**Proteome of wild-type mouse bone marrow-derived macrophages after 24 hours of LPS stimulation**

Bone marrow-derived macrophages from wild-type mice were stimulated with bacterial lipopolysaccharide (LPS) for 24 hours and compared with unstimulated cells. LPS acts through TLR4 to drive inflammatory cytokine and interferon responses. It also rewires macrophage metabolism, including production of itaconate by aconitate decarboxylase 1 (Acod1).

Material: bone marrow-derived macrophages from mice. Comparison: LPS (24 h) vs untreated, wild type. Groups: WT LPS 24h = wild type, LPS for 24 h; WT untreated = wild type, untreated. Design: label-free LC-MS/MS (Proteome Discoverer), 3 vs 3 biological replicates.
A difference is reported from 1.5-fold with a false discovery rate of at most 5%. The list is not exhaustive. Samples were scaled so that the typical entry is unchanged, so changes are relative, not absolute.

Of 3705 proteins tested, 173 were higher and 33 lower in “WT LPS 24h” than in “WT untreated”.

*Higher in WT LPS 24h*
gene,protein_id,protein_name,factor,replicates_agreeing
Saa3,P04918,Serum amyloid A-3 protein,370×,3/3
Acod1,A0A0R4J027,Aconitate decarboxylase 1,160×,3/3
Gbp2,Q9Z0E6,Guanylate-binding protein 2,89×,3/3
Il1rn,Q3TBV5,Interleukin-1,59×,3/3
Arg2,O08691,"Arginase-2, mitochondrial",52×,3/3
Isg20,Q9JL16,Interferon-stimulated gene 20 kDa protein,43×,3/3
Rab43,Q8CG50,Ras-related protein Rab-43,38×,3/3
Rubcn,Q80U62,Run domain Beclin-1-interacting and cysteine-rich domain-containing protein,25×,2/2
Il1b,P10749,Interleukin-1 beta,22×,3/3
Irf3,P70671,Interferon regulatory factor 3,17×,3/3
Ifi47,Q61635,GTP-binding protein,12×,3/3
Golph3l,H3BJ07,Golgi phosphoprotein 3-like,11×,2/2
Cd302,Q9DCG2,CD302 antigen,11×,3/3
Uprt,B1AVZ0,Uracil phosphoribosyltransferase homolog,9.8×,3/3
Cmpk2,Q3U5Q7,"UMP-CMP kinase 2, mitochondrial",8.1×,3/3
Ifit3b,E9PV48,Interferon-induced protein with tetratricopeptide repeats 3B,7.7×,3/3
Trex1,Q91XB0,Three-prime repair exonuclease 1,7.4×,3/3
Ifi44,Q8BV66,Interferon-induced protein 44,7.2×,3/3
Hmox1,P14901,Heme oxygenase 1,7.1×,3/3
Tbc1d5,Q80XQ2,TBC1 domain family member 5,7.1×,3/3
Cd38,P56528,ADP-ribosyl cyclase/cyclic ADP-ribose hydrolase 1,7×,3/3
Icam1,P13597,Intercellular adhesion molecule 1,6.7×,3/3
Pik3r4,Q8VD65,Phosphoinositide 3-kinase regulatory subunit 4,6.7×,3/3
Gbp6,A0A0G2JDV3,Guanylate-binding protein 6,6.7×,3/3
Gm5150,Q1AN92,Predicted gene 5150,6.6×,3/3
Tgtp2,Q3T9E4,T-cell-specific guanine nucleotide triphosphate-binding protein 2,6.5×,3/3
Bst2,Q8R2Q8,Bone marrow stromal antigen 2,6.2×,3/3
Ass1,P16460,Argininosuccinate synthase,6.2×,3/3
Ikbke,E9PYL6,Inhibitor of kappaB kinase epsilon,6.2×,3/3
Mbp,P04370,Myelin basic protein,5.7×,3/3
Ifit3,Q64345,Interferon-induced protein with tetratricopeptide repeats 3,5.6×,3/3
Acp5,Q05117,Tartrate-resistant acid phosphatase type 5,5.5×,3/3
Hck,P08103,Tyrosine-protein kinase HCK,5.4×,3/3
Isg15,Q64339,Ubiquitin-like protein ISG15,5.2×,3/3
Mx1,A0A991ELC8,MX dynamin-like GTPase 1,5.1×,3/3
Parp10,Q8CIE4,Protein mono-ADP-ribosyltransferase PARP10,5.1×,3/3
Ubash3b,Q8BGG7,Ubiquitin-associated and SH3 domain-containing protein B,5.1×,3/3
Tmem65,Q4VAE3,Transmembrane protein 65,5.1×,3/3
Gbp5,Q8CFB4,Guanylate-binding protein 5,5.1×,3/3
Glg1,F8WHM5,Golgi apparatus protein 1,5×,3/3
Syne1,A0A1L1STC6,"Spectrin repeat containing, nuclear envelope 1",4.7×,3/3
Rpl39,P62892,Large ribosomal subunit protein eL39,4.7×,3/3
Dnajc13,D4AFX7,DnaJ heat shock protein family (Hsp40) member C13,4.5×,3/3
Sod2,P09671,"Superoxide dismutase [Mn], mitochondrial",4.5×,3/3
Phf11,A6H5X4,PHD finger protein 11,4.5×,3/3
Igtp,Q9DCE9,Immunity-related GTPase family M protein 3,4.4×,3/3
Slamf7,A0A0R4J2D8,SLAM family member 7,4.4×,3/3
Fndc3a,Q8BX90,Fibronectin type-III domain-containing protein 3A,4.4×,3/3
Phactr4,Q501J7,Phosphatase and actin regulator 4,4.4×,3/3
Samd9l,E9PX59,Sterile alpha motif domain containing 9-like,4.3×,3/3
Slfn5,Q8CBA2,Schlafen family member 5,4.2×,3/3
Nadk,P58058,NAD kinase,4.1×,3/3
Marcksl1,P28667,MARCKS-related protein,4×,3/3
Api5,O35841,Apoptosis inhibitor 5,3.9×,3/3
Ddx6,P54823,Probable ATP-dependent RNA helicase DDX6,3.9×,3/3
Nmi,O35309,N-myc-interactor,3.8×,3/3
Fcgr2b,A0A0B4J1E6,"Fc receptor, IgG, low affinity IIb",3.7×,3/3
Junb,P09450,Transcription factor JunB,3.7×,3/3
Lcp2,Q60787,Lymphocyte cytosolic protein 2,3.5×,3/3
Ifit2,Q6GTM0,Ifit2 protein,3.5×,3/3
Oasl1,Q8VI94,2'-5'-oligoadenylate synthase-like protein 1,3.5×,3/3
Ca13,Q9D6N1,Carbonic anhydrase 13,3.5×,3/3
Tdrd7,A0A0A0MQD1,Tudor domain-containing protein 7,3.4×,3/3
Slc7a8,Q9QXW9,Large neutral amino acids transporter small subunit 2,3.4×,3/3
Adap2,Q8R2V5,Arf-GAP with dual PH domain-containing protein 2,3.4×,3/3
Exosc6,Q8BTW3,Exosome complex component MTR3,3.3×,3/3
Fcgr4,A0A0B4J1G0,Low affinity immunoglobulin gamma Fc region receptor III-A,3.3×,3/3
Zbp1,A2APF7,Z-DNA binding protein 1,3.2×,3/3
Hook2,Q7TMK6,Protein Hook homolog 2,3.2×,3/3
S2bpcox16,E9PVN6,"Cytochrome c oxidase assembly protein COX16 homolog, mitochondrial",3.2×,3/3
Irak3,Q8K4B2,Interleukin-1 receptor-associated kinase 3,3.2×,3/3
Stat2,Q9QXJ2,Signal transducer and activator of transcription,3.2×,3/3
Tor3a,Q9ER38,Torsin-3A,3.1×,3/3
Gbp3,Q61107,Guanylate-binding protein 3,3.1×,3/3
Ifit1,Q64282,Antiviral innate immune response effector IFIT1,3.1×,3/3
Ift22,Q9DAI2,Intraflagellar transport protein 22 homolog,3×,3/3
Dck,P43346,Deoxycytidine kinase,3×,3/3
Slc2a6,Q3UDF0,"Solute carrier family 2, facilitated glucose transporter member 6",3×,3/3
Ube2l6,Q9QZU9,Ubiquitin/ISG15-conjugating enzyme E2 L6,3×,3/3
Prp4k,Q61136,Serine/threonine-protein kinase PRP4 homolog,3×,3/3
Cfp,P11680,Properdin,3×,3/3
Rnaseh2a,Q9CWY8,Ribonuclease H2 subunit A,3×,3/3
B2m,P01887,Beta-2-microglobulin,2.9×,3/3
Rbm12,Q8R4X3,RNA-binding protein 12,2.9×,3/3
Rtn3,Q9ES97,Reticulon-3,2.9×,3/3
Adgre1,Q61549,Adhesion G protein-coupled receptor E1,2.8×,3/3
Slc15a3,Q8BPX9,Solute carrier family 15 member 3,2.7×,3/3
Cpt2,P52825,"Carnitine O-palmitoyltransferase 2, mitochondrial",2.7×,3/3
Arg1,Q61176,Arginase-1,2.6×,3/3
Prdx5,P99029,"Peroxiredoxin-5, mitochondrial",2.6×,3/3
Rsad2,Q8CBB9,S-adenosylmethionine-dependent nucleotide dehydratase RSAD2,2.6×,3/3
Sphk2,Q9JIA7,Sphingosine kinase 2,2.6×,3/3
Ifitm3,Q9CQW9,Interferon-induced transmembrane protein 3,2.6×,3/3
Pnp,P23492,Purine nucleoside phosphorylase,2.5×,3/3
Stat1,A0A087WSP5,Signal transducer and activator of transcription,2.5×,3/3
Glrx,Q9QUH0,Glutaredoxin-1,2.3×,3/3
Usp25,P57080,Ubiquitin carboxyl-terminal hydrolase 25,2.3×,3/3
Cybb,Q61093,NADPH oxidase 2,2.3×,3/3
Eif2ak2,Q03963,"Interferon-induced, double-stranded RNA-activated protein kinase",2.3×,3/3
Slfn1,Q9Z0I7,Schlafen family member 1,2.3×,3/3
Lrrc25,Q8K1T1,Leucine-rich repeat-containing protein 25,2.3×,3/3
Themis2,Q91YX0,Protein THEMIS2,2.3×,3/3
Lzic,Q8K3C3,Protein LZIC,2.2×,3/3
H2-K1,P01901,"H-2 class I histocompatibility antigen, K-B alpha chain",2.2×,3/3
Zyx,Q62523,Zyxin,2.2×,3/3
Tap2,P36371,Antigen peptide transporter 2,2.2×,3/3
Tapbp,Q3TCU5,Tapasin,2.2×,3/3
Plod3,Q9R0E1,Multifunctional procollagen lysine hydroxylase and glycosyltransferase LH3,2.1×,3/3
Samhd1,Q60710,Deoxynucleoside triphosphate triphosphohydrolase SAMHD1,2.1×,3/3
Gabarapl2,P60521,Gamma-aminobutyric acid receptor-associated protein-like 2,2.1×,3/3
Atm,Q62388,Serine-protein kinase ATM,2×,3/3
Rps29,P62274,Small ribosomal subunit protein uS14,2×,3/3
Trim21,Q62191,E3 ubiquitin-protein ligase TRIM21,2×,3/3
Mcl1,P97287,Induced myeloid leukemia cell differentiation protein Mcl-1 homolog,1.9×,3/3
Irgm1,Q60766,Immunity-related GTPase family M protein 1,1.9×,3/3
Pgam1,Q9DBJ1,Phosphoglycerate mutase 1,1.9×,3/3
Prkcsh,O08795,Glucosidase 2 subunit beta,1.8×,3/3
Tln1,P26039,Talin-1,1.8×,3/3
Chmp4b,Q9D8B3,Charged multivesicular body protein 4b,1.8×,3/3
Pyhin1,Q8BV49,Pyrin and HIN domain-containing protein 1,1.8×,3/3
Vasp,P70460,Vasodilator-stimulated phosphoprotein,1.8×,3/3
Sp110,Q8BVK9,Sp110 nuclear body protein,1.8×,3/3
Slc3a2,P10852,Amino acid transporter heavy chain SLC3A2,1.8×,3/3
H2-D1,G3UZP7,"Histocompatibility 2, D region locus 1",1.8×,3/3
Nt5c3a,Q9D020,Cytosolic 5'-nucleotidase 3A,1.7×,3/3
Ehd1,Q9WVK4,EH domain-containing protein 1,1.7×,3/3
Psme2,P97372,Proteasome activator complex subunit 2,1.7×,3/3
Map2k1,P31938,Dual specificity mitogen-activated protein kinase kinase 1,1.7×,3/3
Dhx58,Q99J87,ATP-dependent RNA helicase DHX58,1.7×,3/3
Pgm1,Q9D0F9,Phosphoglucomutase-1,1.7×,3/3
Cyba,Q61462,Cytochrome b-245 light chain,1.7×,3/3
Lyn,P25911,Tyrosine-protein kinase Lyn,1.6×,3/3
Ist1,Q9CX00,IST1 homolog,1.6×,3/3
Dnaja1,P63037,DnaJ homolog subfamily A member 1,1.6×,3/3
Psmc2,P46471,26S proteasome regulatory subunit 7,1.6×,3/3
Stx4,P70452,Syntaxin-4,1.6×,3/3
Psme1,P97371,Proteasome activator complex subunit 1,1.6×,3/3
Psmb10,O35955,Proteasome subunit beta type-10,1.6×,3/3
Prdx1,P35700,Peroxiredoxin-1,1.5×,3/3
Vars1,Q9Z1Q9,Valine--tRNA ligase,1.5×,3/3

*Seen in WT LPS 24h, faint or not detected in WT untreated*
gene,accession,protein_name,replicates_detected
Ifi205a,Q8CGE8,Interferon-activable protein 205-A,3/3
Iigp1,Q9QZ85,Interferon-inducible GTPase 1,3/3
Slc28a2,O88627,Sodium/nucleoside cotransporter 2,3/3
Ccl5,P30882,C-C motif chemokine 5,3/3
Cd274,Q9EP73,Programmed cell death 1 ligand 1,3/3
Calhm6,Q8C9E8,Calcium homeostasis modulator protein 6,3/3
Phf11b,B4XVQ1,PHD finger protein 11B,3/3
Ly6a,P05533,Lymphocyte antigen 6A-2/6E-1,3/3
Tspo,P50637,Translocator protein,3/3
Fundc2,Q9D6K8,FUN14 domain-containing protein 2,3/3
Fgl2,P12804,Fibroleukin,3/3
Mmp14,P53690,Matrix metalloproteinase-14,3/3
Pnp2,Q9D8C9,Purine nucleoside phosphorylase,3/3
Epsti1,A0A140T8I6,Epithelial stromal interaction 1 (breast),3/3
Dnajc6,Q80TZ3,Auxilin,3/3
Gcsh,Q91WK5,"Glycine cleavage system H protein, mitochondrial",3/3
Nrbf2,Q8VCQ3,Nuclear receptor-binding factor 2,3/3
Fscn1,Q61553,Fascin,3/3
Slc7a2,P18581,Cationic amino acid transporter 2,3/3
Il3ra,P26952,Interleukin-3 receptor subunit alpha,3/3
Mgst3,Q9CPU4,"Glutathione S-transferase 3, mitochondrial",3/3
Sirpb1a,A0A0A6YYP6,Signal-regulatory protein beta 1A,3/3
Tent5a,D3Z5S8,Terminal nucleotidyltransferase 5A,3/3
Bst1,A0A0R4J190,ADP-ribosyl cyclase/cyclic ADP-ribose hydrolase,3/3
Sympk,Q80X82,Symplekin,3/3
Sqstm1,Q64337,Sequestosome-1,3/3
Acat2,Q8CAY6,"Acetyl-CoA acetyltransferase, cytosolic",3/3
Svil,A0A1B0GS91,Supervillin,3/3
Slc11a1,P41251,Natural resistance-associated macrophage protein 1,3/3
Kifap3,P70188,Kinesin-associated protein 3,3/3
Arpc1a,Q9R0Q6,Actin-related protein 2/3 complex subunit 1A,3/3
Peli1,Q8C669,E3 ubiquitin-protein ligase pellino homolog 1,3/3
Fmnl2,A2APV2,Formin-like protein 2,3/3

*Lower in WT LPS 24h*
symbol,protein_id,name,factor,replicates_agreeing
Mfge8,P21956,Lactadherin,7.9×,3/3
Atp5f1e,P56382,"ATP synthase F(1) complex subunit epsilon, mitochondrial",7.7×,3/3
Mrps26,Q80ZS3,Small ribosomal subunit protein mS26,4.9×,3/3
Btf3l4,Q9CQH7,Transcription factor BTF3 homolog 4,4.1×,3/3
Cd300a,Q6SJQ0,CMRF35-like molecule 8,4×,3/3
Selplg,Q3TA56,"Selectin, platelet (p-selectin) ligand",3.6×,3/3
Pnkp,Q9JLV6,Bifunctional polynucleotide phosphatase/kinase,3.5×,3/3
Steap3,E9QN92,STEAP family member 3,3.5×,3/3
Plcb3,P51432,"1-phosphatidylinositol 4,5-bisphosphate phosphodiesterase beta-3",2.9×,3/3
Dop1b,Q3UHQ6,Protein DOP1B,2.8×,3/3
Acad8,A0A0R4J0P1,"Acyl-Coenzyme A dehydrogenase family, member 8",2.7×,3/3
Ndufa5,Q9CPP6,NADH dehydrogenase [ubiquinone] 1 alpha subcomplex subunit 5,2.7×,3/3
Ftl1,Q9CPX4,Ferritin,2.6×,3/3
Ndufa4,Q62425,Cytochrome c oxidase subunit NDUFA4,2.5×,3/3
C5ar1,P30993,C5a anaphylatoxin chemotactic receptor 1,2.5×,3/3
Acadvl,P50544,"Very long-chain specific acyl-CoA dehydrogenase, mitochondrial",2.5×,3/3
Plod1,Q9R0E2,"Procollagen-lysine,2-oxoglutarate 5-dioxygenase 1",2.5×,3/3
Polr2b,Q8CFI7,DNA-directed RNA polymerase II subunit RPB2,2.4×,3/3
Gbf1,Q6DFZ1,Golgi-specific brefeldin A-resistance guanine nucleotide exchange factor 1,2.3×,3/3
Qki,Q9QYS9,KH domain-containing RNA-binding protein QKI,2.3×,3/3
Nnt,Q61941,"NAD(P) transhydrogenase, mitochondrial",2.2×,3/3
Apoe,P08226,Apolipoprotein E,2.2×,3/3
Cd9,P40240,CD9 antigen,2.1×,3/3
Galns,Q571E4,N-acetylgalactosamine-6-sulfatase,2.1×,3/3
Galk2,Q8BUU7,Galactokinase 2,2×,3/3
Parp1,Q921K2,Poly [ADP-ribose] polymerase,1.9×,3/3
Ctnnbl1,Q9CWL8,Beta-catenin-like protein 1,1.8×,3/3
Snx17,Q8BVL3,Sorting nexin-17,1.8×,3/3
Stab1,G3X973,Stabilin 1,1.8×,3/3
Gsto1,O09131,Glutathione S-transferase omega-1,1.8×,3/3
Trpv2,Q9WTR1,Transient receptor potential cation channel subfamily V member 2,1.7×,3/3
Hmox2,O70252,Heme oxygenase 2,1.6×,3/3
Pld3,O35405,5'-3' exonuclease PLD3,1.5×,3/3

Acod1, Saa3, Il1rn, Arg2 and many interferon-stimulated proteins (Gbp2, Isg20, Ifi47, Cmpk2, Ifi44) are strongly increased, and Ccl5 and PD-L1 (Cd274) are detected only after stimulation. Among the decreases are respiratory chain subunits (Ndufa4, Ndufa5, Atp5f1e), the fatty acid oxidation enzyme Acadvl and the valine-catabolism enzyme Acad8. This fits the known shift of LPS-activated macrophages away from oxidative metabolism.